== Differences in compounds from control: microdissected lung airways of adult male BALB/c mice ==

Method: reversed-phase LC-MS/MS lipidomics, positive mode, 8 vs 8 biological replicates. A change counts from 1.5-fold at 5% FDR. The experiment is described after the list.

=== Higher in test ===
- TG 40:1  2.3x, 8/8 agree
- Nicotinamide  2.2x, 8/8 agree
- TG 42:1  2.2x, 8/8 agree
- TG 9:0_16:0_18:1  2.2x, 8/8 agree
- DG 41:7  2.1x, 8/8 agree
- TG 44:1  2.1x, 8/8 agree
- TG 40:0  2.1x, 8/8 agree
- DG 34:3  2.1x, 8/8 agree
- TG 42:0  2x, 8/8 agree
- TG 42:2  2x, 8/8 agree
- TG 9:0_16:0_18:2  1.9x, 8/8 agree
- TG 46:1  1.9x, 8/8 agree
- TG 46:2  1.9x, 8/8 agree
- TG 44:2  1.9x, 8/8 agree
- TG 8:0_18:1_18:2  1.9x, 8/8 agree
- TG 16:0_18:1_18:1;O  1.9x, 8/8 agree
- TG 42:3  1.8x, 8/8 agree
- TG 14:0_18:2_20:5  1.8x, 8/8 agree
- DG 43:8  1.8x, 8/8 agree
- TG 48:1  1.7x, 8/8 agree
- TG 46:3  1.7x, 8/8 agree
- TG 14:0_15:0_18:2  1.6x, 8/8 agree
- TG 50:5  1.6x, 8/8 agree
- TG 48:2  1.6x, 8/8 agree
- TG 46:4  1.6x, 8/8 agree
- TG 48:5  1.6x, 8/8 agree
- DG 32:1  1.6x, 8/8 agree
- TG 14:0_16:1_22:6  1.6x, 8/8 agree
- TG 49:3  1.6x, 8/8 agree
- TG 16:1_18:2_18:4  1.6x, 8/8 agree
- TG 16:0_16:1_22:6  1.6x, 8/8 agree
- TG 50:6  1.6x, 8/8 agree
- TG 52:6  1.6x, 8/8 agree
- Inosine  1.5x, 7/8 agree

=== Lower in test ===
- PS 42:4  1.8x, 6/8 agree
- PS 18:0_22:4  1.5x, 7/8 agree

The comparison: ozone vs filtered air, saline-sensitized. Adult male BALB/c mice given intranasal vehicle, with no allergen, breathed either 0.5 ppm ozone or filtered air for 6 hours on three consecutive days. Their airways were then microdissected and profiled by positive-mode reversed-phase lipidomics. Ozone is a reactive oxidant gas that attacks carbon–carbon double bonds in lipids lining the airway.

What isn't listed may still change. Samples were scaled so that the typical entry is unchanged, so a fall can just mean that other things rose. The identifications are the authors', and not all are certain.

The increases are dominated by triacylglycerols with short total chain lengths (40 to 46 carbons) and by species annotated with an eight- or nine-carbon acyl chain. These could be truncated products of double-bond cleavage, which is the classic reaction of ozone with unsaturated fatty acids. Two phosphatidylserines, PS 42:4 and PS 18:0_22:4, are lower.